Whole-cell proteome of human K562 cells with MARCH6 knockdown rescued by wild-type or channel-mutant MARCH6 (1 to 424 of 5938)

MARCH6 is an E3 ubiquitin ligase in the endoplasmic reticulum membrane that marks proteins such as squalene monooxygenase (SQLE), a rate-limiting enzyme in cholesterol synthesis, for degradation. Human K562 leukaemia cells carrying a CRISPR interference system had endogenous MARCH6 knocked down and were rescued with either wild-type MARCH6 or the Y96V variant. Y96V alters a residue lining the ligase's membrane channel and weakens SQLE binding. Whole cells from both rescue lines were combined here to give an overall picture of what these cells contain.

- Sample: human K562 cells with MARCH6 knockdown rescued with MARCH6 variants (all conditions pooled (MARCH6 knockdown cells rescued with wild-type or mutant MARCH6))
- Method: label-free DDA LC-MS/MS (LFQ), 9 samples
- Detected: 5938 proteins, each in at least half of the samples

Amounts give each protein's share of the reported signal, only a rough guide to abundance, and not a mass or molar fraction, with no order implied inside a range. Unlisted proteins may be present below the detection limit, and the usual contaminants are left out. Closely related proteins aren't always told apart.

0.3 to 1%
gene	protein
ACTG1	Actin, cytoplasmic 2
EEF1A1/EEF1A1P5	Elongation factor 1-alpha 1
ENO1	Alpha-enolase
H1-2	Histone H1.2
H2AX/H2AC1/H2AJ	Histone H2AX
H2BC13/H2BC14/H2BC15/…	Histone H2B type 1-L
H3-3A	Histone H3.3
H4C1	Histone H4
HNRNPA1	Heterogeneous nuclear ribonucleoprotein A1
HNRNPA2B1	Heterogeneous nuclear ribonucleoproteins A2/B1
HNRNPK	Heterogeneous nuclear ribonucleoprotein K
HSP90AB1	Heat shock protein HSP 90-beta
HSPA6	Heat shock 70 kDa protein 6
HSPA8	Heat shock cognate 71 kDa protein
NPM1	Nucleophosmin
PPIA	Peptidyl-prolyl cis-trans isomerase A
PRDX1	Peroxiredoxin-1
PRDX2	Peroxiredoxin-2
RPS27A	Ubiquitin-ribosomal protein eS31 fusion protein
TUBA1B	Tubulin alpha-1B chain
TUBB2B	Tubulin beta-2B chain
TXN	Thioredoxin

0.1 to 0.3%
symbol	name
AHDC1	Transcription factor Gibbin
ALDOA	Fructose-bisphosphate aldolase A
ANP32B	Acidic leucine-rich nuclear phosphoprotein 32 family member B
ANXA1	Annexin A1
ANXA2/ANXA2P2	Annexin A2
ARF1/ARF3	ADP-ribosylation factor 1
ATP5F1A	ATP synthase F(1) complex subunit alpha, mitochondrial
ATP5F1B	ATP synthase F(1) complex subunit beta, mitochondrial
BLVRB	Flavin reductase (NADPH)
C1QBP	Complement component 1 Q subcomponent-binding protein, mitochondrial
CACYBP	Calcyclin-binding protein
CALM3/CALM2/CALM1	Calmodulin-3
CANX	Calnexin
CBS	Cystathionine beta-synthase
CBX3	Chromobox protein homolog 3
CCT2	T-complex protein 1 subunit beta
CCT3	T-complex protein 1 subunit gamma
CCT4	T-complex protein 1 subunit delta
CCT5	T-complex protein 1 subunit epsilon
CCT6A	T-complex protein 1 subunit zeta
CCT7	T-complex protein 1 subunit eta
CCT8	T-complex protein 1 subunit theta
CFL1	Cofilin-1
CKB	Creatine kinase B-type
CLIC1	Chloride intracellular channel protein 1
CLTC	Clathrin heavy chain 1
CSE1L	Exportin-2
DDX21	Nucleolar RNA helicase 2
DDX39B	Spliceosome RNA helicase DDX39B
DDX5	Probable ATP-dependent RNA helicase DDX5
EEF1B2	Elongation factor 1-beta
EEF1D	Elongation factor 1-delta
EEF1G	Elongation factor 1-gamma
EEF2	Elongation factor 2
EIF4A1	Eukaryotic initiation factor 4A-I
EIF4A3	Eukaryotic initiation factor 4A-III
EIF5A/EIF5AL1	Eukaryotic translation initiation factor 5A-1
ERH	Enhancer of rudimentary homolog
FASN	Fatty acid synthase
FH	Fumarate hydratase, mitochondrial
GAPDH	Glyceraldehyde-3-phosphate dehydrogenase
GART	Trifunctional purine biosynthetic protein adenosine-3
GDI2	Rab GDP dissociation inhibitor beta
GSTP1	Glutathione S-transferase P
H1-5	Histone H1.5
H2BC21/H2BC3/H2BC17/…	Histone H2B type 2-E
HADHA	Trifunctional enzyme subunit alpha, mitochondrial
HMBS	Porphobilinogen deaminase
HMGA1	High mobility group protein HMG-I/HMG-Y
HMGB1/HMGB1P1	High mobility group protein B1
HNRNPA0	Heterogeneous nuclear ribonucleoprotein A0
HNRNPA3	Heterogeneous nuclear ribonucleoprotein A3
HNRNPAB	Heterogeneous nuclear ribonucleoprotein A/B
HNRNPC	Heterogeneous nuclear ribonucleoproteins C1/C2
HNRNPD	Heterogeneous nuclear ribonucleoprotein D0
HNRNPDL	Heterogeneous nuclear ribonucleoprotein D-like
HNRNPH1	Heterogeneous nuclear ribonucleoprotein H
HNRNPM	Heterogeneous nuclear ribonucleoprotein M
HNRNPR	Heterogeneous nuclear ribonucleoprotein R
HNRNPU	Heterogeneous nuclear ribonucleoprotein U
HSP90AA1	Heat shock protein HSP 90-alpha
HSP90B1	Endoplasmin
HSPA1B/HSPA1A	Heat shock 70 kDa protein 1B
HSPA5	Endoplasmic reticulum chaperone BiP
HSPA9	Stress-70 protein, mitochondrial
HSPD1	60 kDa heat shock protein, mitochondrial
HSPE1	10 kDa heat shock protein, mitochondrial
IFITM3	Interferon-induced transmembrane protein 3
IPO4	Importin-4
IPO5	Importin-5
KHDRBS1	KH domain-containing, RNA-binding, signal transduction-associated protein 1
KPNB1	Importin subunit beta-1
KRT8	Keratin, type II cytoskeletal 8
LDHA	L-lactate dehydrogenase A chain
LDHB	L-lactate dehydrogenase B chain
MATR3	Matrin-3
MDH1	Malate dehydrogenase, cytoplasmic
MDH2	Malate dehydrogenase, mitochondrial
MIF	Macrophage migration inhibitory factor
MOB4	MOB-like protein phocein
MSN	Moesin
NAP1L1	Nucleosome assembly protein 1-like 1
NCL	Nucleolin
NME2	Nucleoside diphosphate kinase B
OLA1	Obg-like ATPase 1
PA2G4	Proliferation-associated protein 2G4
PAICS	Bifunctional phosphoribosylaminoimidazole carboxylase/phosphoribosylaminoimidazole succinocarboxamide synthetase
PARK7	Parkinson disease protein 7
PCBP1	Poly(rC)-binding protein 1
PCBP2	Poly(rC)-binding protein 2
PDIA3	Protein disulfide-isomerase A3
PEBP1	Phosphatidylethanolamine-binding protein 1
PFN1	Profilin-1
PGD	6-phosphogluconate dehydrogenase, decarboxylating
PGK1	Phosphoglycerate kinase 1
PHB2	Prohibitin-2
PKM	Pyruvate kinase PKM
PLXNA1	Plexin-A1
PPA1	Inorganic pyrophosphatase
PRDX6	Peroxiredoxin-6
PSMA5	Proteasome subunit alpha type-5
PTBP1	Polypyrimidine tract-binding protein 1
PTMA	Prothymosin alpha
RACK1	Small ribosomal subunit protein RACK1
RAN	GTP-binding nuclear protein Ran
RANBP1	Ran-specific GTPase-activating protein
RBBP7	Histone-binding protein RBBP7
RPL10	Ribosomal protein L10
RPL10A	Large ribosomal subunit protein uL1
RPL11	Large ribosomal subunit protein uL5
RPL12	Large ribosomal subunit protein uL11
RPL13	Large ribosomal subunit protein eL13
RPL13A/RPL13AP3	Large ribosomal subunit protein uL13
RPL14	Large ribosomal subunit protein eL14
RPL17	Large ribosomal subunit protein uL22
RPL18	Large ribosomal subunit protein eL18
RPL19	Large ribosomal subunit protein eL19
RPL22	Large ribosomal subunit protein eL22
RPL23	Large ribosomal subunit protein uL14
RPL24	Large ribosomal subunit protein eL24
RPL26	Large ribosomal subunit protein uL24
RPL27	Large ribosomal subunit protein eL27
RPL27A	Large ribosomal subunit protein uL15
RPL28	Large ribosomal subunit protein eL28
RPL3	Large ribosomal subunit protein uL3
RPL31	Large ribosomal subunit protein eL31
RPL34	Large ribosomal subunit protein eL34
RPL4	Large ribosomal subunit protein uL4
RPL5	Large ribosomal subunit protein uL18
RPL6	Large ribosomal subunit protein eL6
RPL7	Large ribosomal subunit protein uL30
RPL7A	Large ribosomal subunit protein eL8
RPL8	Large ribosomal subunit protein uL2
RPL9	Large ribosomal subunit protein uL6
RPLP0/RPLP0P6	Large ribosomal subunit protein uL10
RPLP2	Large ribosomal subunit protein P2
RPS11	Small ribosomal subunit protein uS17
RPS12	Small ribosomal subunit protein eS12
RPS13	Small ribosomal subunit protein uS15
RPS14	Small ribosomal subunit protein uS11
RPS15A	Small ribosomal subunit protein uS8
RPS16	Small ribosomal subunit protein uS9
RPS17	Small ribosomal subunit protein eS17
RPS18	Small ribosomal subunit protein uS13
RPS19	Small ribosomal subunit protein eS19
RPS2	Small ribosomal subunit protein uS5
RPS20	Small ribosomal subunit protein uS10
RPS23	Small ribosomal subunit protein uS12
RPS25	Small ribosomal subunit protein eS25
RPS27	Small ribosomal subunit protein eS27
RPS28	Small ribosomal subunit protein eS28
RPS3	Small ribosomal subunit protein uS3
RPS3A	Small ribosomal subunit protein eS1
RPS4X	Small ribosomal subunit protein eS4, X isoform
RPS5	Small ribosomal subunit protein uS7
RPS6	Small ribosomal subunit protein eS6
RPS7	Small ribosomal subunit protein eS7
RPS8	Small ribosomal subunit protein eS8
RPS9	Small ribosomal subunit protein uS4
RPSA	Small ribosomal subunit protein uS2
S100A11	Protein S100-A11
SET/SETSIP	Protein SET
SFN	14-3-3 protein sigma
SLC25A5	ADP/ATP translocase 2
SLC25A6	ADP/ATP translocase 3
SOD1	Superoxide dismutase [Cu-Zn]
SSB	Lupus La protein
SSBP1	Single-stranded DNA-binding protein, mitochondrial
STIP1	Stress-induced-phosphoprotein 1
STMN1	Stathmin
SUMO3	Small ubiquitin-related modifier 3
SUPT16H	FACT complex subunit SPT16
SYNCRIP	Heterogeneous nuclear ribonucleoprotein Q
TAGLN2	Transgelin-2
TALDO1	Transaldolase
TCP1	T-complex protein 1 subunit alpha
TKT	Transketolase
TPI1	Triosephosphate isomerase
TPM3	Tropomyosin alpha-3 chain
TUBB4B	Tubulin beta-4B chain
TUFM	Elongation factor Tu, mitochondrial
UBE2L3	Ubiquitin-conjugating enzyme E2 L3
VDAC1	Non-selective voltage-gated ion channel VDAC1
VDAC2	Non-selective voltage-gated ion channel VDAC2
VIM	Vimentin
WARS1	Tryptophan--tRNA ligase, cytoplasmic
YWHAE	14-3-3 protein epsilon
YWHAZ	14-3-3 protein zeta/delta

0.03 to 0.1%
symbol	name
AARS1	Alanine--tRNA ligase, cytoplasmic
ABCE1	ATP-binding cassette sub-family E member 1
ACAT1	Acetyl-CoA acetyltransferase, mitochondrial
ACLY	ATP-citrate synthase
ACTN4	Alpha-actinin-4
AFDN	Afadin
AHCY	Adenosylhomocysteinase
AHSA1	Activator of 90 kDa heat shock protein ATPase homolog 1
AK2	Adenylate kinase 2, mitochondrial
ALDH1A2	Retinal dehydrogenase 2
ALYREF	THO complex subunit 4
ANP32A	Acidic leucine-rich nuclear phosphoprotein 32 family member A
APEX1	DNA repair nuclease/redox regulator APEX1
APRT	Adenine phosphoribosyltransferase
ARHGDIA	Rho GDP-dissociation inhibitor 1
ASNS	Asparagine synthetase [glutamine-hydrolyzing]
ATIC	Bifunctional purine biosynthesis protein ATIC
ATP5PO	ATP synthase peripheral stalk subunit OSCP, mitochondrial
BTF3	Transcription factor BTF3
CALR	Calreticulin
CAP1	Adenylyl cyclase-associated protein 1
CASP8	Caspase-8
CEP192	Centrosomal protein of 192 kDa
CLNS1A	Methylosome subunit pICln
CMPK1	UMP-CMP kinase
COMT	Catechol O-methyltransferase
COX5A	Cytochrome c oxidase subunit 5A, mitochondrial
CRKL	Crk-like protein
CS	Citrate synthase, mitochondrial
CTDP1	RNA polymerase II subunit A C-terminal domain phosphatase
CYCS	Cytochrome c
DDX3X	ATP-dependent RNA helicase DDX3X
DHX9	ATP-dependent RNA helicase A
DIAPH1	Protein diaphanous homolog 1
DLD	Dihydrolipoyl dehydrogenase, mitochondrial
DUT	Deoxyuridine 5'-triphosphate nucleotidohydrolase, mitochondrial
EIF1AX/EIF1AY	Eukaryotic translation initiation factor 1A, X-chromosomal
EIF2S1	Eukaryotic translation initiation factor 2 subunit 1
EIF3B	Eukaryotic translation initiation factor 3 subunit B
EIF3I	Eukaryotic translation initiation factor 3 subunit I
EIF3J	Eukaryotic translation initiation factor 3 subunit J
EIF4E	Eukaryotic translation initiation factor 4E
EIF4H	Eukaryotic translation initiation factor 4H
EIF6	Eukaryotic translation initiation factor 6
EPRS1	Bifunctional glutamate/proline--tRNA ligase
ESD	S-formylglutathione hydrolase
ESYT1	Extended synaptotagmin-1
ETF1	Eukaryotic peptide chain release factor subunit 1
ETFA	Electron transfer flavoprotein subunit alpha, mitochondrial
EZR	Ezrin
FAH	Fumarylacetoacetase
FAU	Ubiquitin-like FUBI-ribosomal protein eS30 fusion protein
FBL	rRNA 2'-O-methyltransferase fibrillarin
FKBPL	FK506-binding protein-like
FLNA	Filamin-A
FSCN1	Fascin
FUBP1	Far upstream element-binding protein 1
FUS	RNA-binding protein FUS
G6PD	Glucose-6-phosphate 1-dehydrogenase
GARS1	Glycine--tRNA ligase
GCC2	GRIP and coiled-coil domain-containing protein 2
GLO1	Lactoylglutathione lyase
GLRX3	Glutaredoxin-3
GMPS	GMP synthase [glutamine-hydrolyzing]
GPI	Glucose-6-phosphate isomerase
GSTO1	Glutathione S-transferase omega-1
GTF2H2C/GTF2H2	General transcription factor IIH subunit 2-like protein
H2AZ2/H2AZ1	Histone H2A.V
HDGF	Hepatoma-derived growth factor
HINT1	Adenosine 5'-monophosphoramidase HINT1
HMGB2	High mobility group protein B2
HMGN2/HMGN3	Non-histone chromosomal protein HMG-17
HNRNPF	Heterogeneous nuclear ribonucleoprotein F
HNRNPH3	Heterogeneous nuclear ribonucleoprotein H3
HNRNPL	Heterogeneous nuclear ribonucleoprotein L
HSD17B10	3-hydroxyacyl-CoA dehydrogenase type-2
HSPA4	Heat shock 70 kDa protein 4
HSPB1	Heat shock protein beta-1
HUWE1	E3 ubiquitin-protein ligase HUWE1
IARS1	Isoleucine--tRNA ligase, cytoplasmic
IGF2BP1	Insulin-like growth factor 2 mRNA-binding protein 1
ILF2	Interleukin enhancer-binding factor 2
ILF3	Interleukin enhancer-binding factor 3
IMPDH2	Inosine-5'-monophosphate dehydrogenase 2
KPNA2	Importin subunit alpha-1
KRT18	Keratin, type I cytoskeletal 18
LMNA	Prelamin-A/C
LRPPRC	Leucine-rich PPR motif-containing protein, mitochondrial
LRRC59	Leucine-rich repeat-containing protein 59
MCM4	DNA replication licensing factor MCM4
MCM5	DNA replication licensing factor MCM5
MRPL17	Large ribosomal subunit protein bL17m
MTPN	Myotrophin
MYO15A	Unconventional myosin-XV
NACA	Nascent polypeptide-associated complex subunit alpha
NAMPT	Nicotinamide phosphoribosyltransferase
NANS	N-acetylneuraminate-9-phosphate synthase
NAP1L4	Nucleosome assembly protein 1-like 4
NASP	Nuclear autoantigenic sperm protein
NONO	Non-POU domain-containing octamer-binding protein
NUDC	Nuclear migration protein nudC
P4HB	Protein disulfide-isomerase
PABPC1	Polyadenylate-binding protein 1
PARN	Poly(A)-specific ribonuclease PARN
PARP1	Poly [ADP-ribose] polymerase 1
PCMT1	Protein-L-isoaspartate(D-aspartate) O-methyltransferase
PCNA	Proliferating cell nuclear antigen
PDIA6	Protein disulfide-isomerase A6
PGAM1	Phosphoglycerate mutase 1
PHB1	Prohibitin 1
PLEC	Plectin
PPIB	Peptidyl-prolyl cis-trans isomerase B
PPP2R1A	Serine/threonine-protein phosphatase 2A 65 kDa regulatory subunit A alpha isoform
PRDX3	Thioredoxin-dependent peroxide reductase, mitochondrial
PRKCSH	Glucosidase 2 subunit beta
PRKDC	DNA-dependent protein kinase catalytic subunit
PRPS1	Ribose-phosphate pyrophosphokinase 1
PSMA1	Proteasome subunit alpha type-1
PSMA3	Proteasome subunit alpha type-3
PSMA4	Proteasome subunit alpha type-4
PSMA6	Proteasome subunit alpha type-6
PSMA7	Proteasome subunit alpha type-7
PSMB2	Proteasome subunit beta type-2
PSMB6	Proteasome subunit beta type-6
PSMB7	Proteasome subunit beta type-7
PSMC1	26S proteasome regulatory subunit 4
PSMC2	26S proteasome regulatory subunit 7
PSMD12	26S proteasome non-ATPase regulatory subunit 12
PSMD2	26S proteasome non-ATPase regulatory subunit 2
PSMD7	26S proteasome non-ATPase regulatory subunit 7
PSME3	Proteasome activator complex subunit 3
PTGES3	Prostaglandin E synthase 3
RAB1A	Ras-related protein Rab-1A
RAB6A	Ras-related protein Rab-6A
RBMX	RNA-binding motif protein, X chromosome
RCC2	Protein RCC2
RPL15	Large ribosomal subunit protein eL15
RPL18A	Large ribosomal subunit protein eL20
RPL21	Large ribosomal subunit protein eL21
RPL23A	Large ribosomal subunit protein uL23
RPL29	Large ribosomal subunit protein eL29
RPL30	Large ribosomal subunit protein eL30
RPL32	Large ribosomal subunit protein eL32
RPL35	Large ribosomal subunit protein uL29
RPL35A	Large ribosomal subunit protein eL33
RPL36	Large ribosomal subunit protein eL36
RPL38	Large ribosomal subunit protein eL38
RPLP1	Large ribosomal subunit protein P1
RPN2	Dolichyl-diphosphooligosaccharide--protein glycosyltransferase subunit 2
RPS10	
RPS21	Small ribosomal subunit protein eS21
RPS24	Small ribosomal subunit protein eS24
RPS26/RPS26P11	Small ribosomal subunit protein eS26
RSL1D1	Ribosomal L1 domain-containing protein 1
RTN4	Reticulon-4
RTTN	Rotatin
RUVBL1	RuvB-like 1
SARS1	Serine--tRNA ligase, cytoplasmic
SCYL2	SCY1-like protein 2
SEC13	Protein SEC13 homolog
SERBP1	SERPINE1 mRNA-binding protein 1
SERPINH1	Serpin H1
SFPQ	Splicing factor, proline- and glutamine-rich
SHMT2	Serine hydroxymethyltransferase, mitochondrial
SLC1A5	Neutral amino acid transporter B(0)
SLC25A3	Solute carrier family 25 member 3
SND1	Staphylococcal nuclease domain-containing protein 1
SNRPD1	Small nuclear ribonucleoprotein Sm D1
SNRPD2	Small nuclear ribonucleoprotein Sm D2
SNRPD3	Small nuclear ribonucleoprotein Sm D3
SNRPE	Small nuclear ribonucleoprotein E
SNRPG/SNRPGP15	Small nuclear ribonucleoprotein G
SPG7	Mitochondrial inner membrane m-AAA protease component paraplegin
SRP14	Signal recognition particle 14 kDa protein
SRP9	Signal recognition particle 9 kDa protein
SRSF1	Serine/arginine-rich splicing factor 1
SRSF2	Serine/arginine-rich splicing factor 2
SRSF3	Serine/arginine-rich splicing factor 3
SRSF6	Serine/arginine-rich splicing factor 6
SRSF7	Serine/arginine-rich splicing factor 7
ST13/ST13P5/ST13P4	Hsc70-interacting protein
STOML2	Stomatin-like protein 2, mitochondrial
STRAP	Serine-threonine kinase receptor-associated protein
SUB1	Activated RNA polymerase II transcriptional coactivator p15
TARS1	Threonine--tRNA ligase 1, cytoplasmic
TBCA	Tubulin-specific chaperone A
TFRC	Transferrin receptor protein 1
TLN1	Talin-1
TMPO	Lamina-associated polypeptide 2, isoform alpha
TMSB4X	Thymosin beta-4
TPT1	Translationally-controlled tumor protein
TRIM28	Transcription intermediary factor 1-beta
TSN	Translin
TUBA1C	Tubulin alpha-1C chain
TUBB8/TUBB8B	Tubulin beta-8 chain
U2AF1	Splicing factor U2AF 35 kDa subunit
U2AF2	Splicing factor U2AF 65 kDa subunit
UBE2D2	Ubiquitin-conjugating enzyme E2 D2
UBE2N	Ubiquitin-conjugating enzyme E2 N
UBE2V1	Ubiquitin-conjugating enzyme E2 variant 1
UQCRC1	Cytochrome b-c1 complex subunit 1, mitochondrial
VAPA	Vesicle-associated membrane protein-associated protein A
VARS1	Valine--tRNA ligase
VCL	Vinculin
VCP	Transitional endoplasmic reticulum ATPase
WDR64	WD repeat-containing protein 64
XPO1	Exportin-1
XRCC5	X-ray repair cross-complementing protein 5
XRCC6	X-ray repair cross-complementing protein 6
YARS1	Tyrosine--tRNA ligase, cytoplasmic
YBX1	Y-box-binding protein 1
YWHAB	14-3-3 protein beta/alpha
YWHAG	14-3-3 protein gamma
YWHAQ	14-3-3 protein theta

Histones, translation elongation factors, cytoskeletal proteins, chaperones of the HSP90 and HSP70 families and glycolytic enzymes such as enolase, triosephosphate isomerase and GAPDH fill the top of the list, as expected for a proliferating suspension cell line. Heterogeneous nuclear ribonucleoproteins and nucleolar proteins such as nucleophosmin and nucleolin are also prominent, consistent with whole cells that retain their nuclei.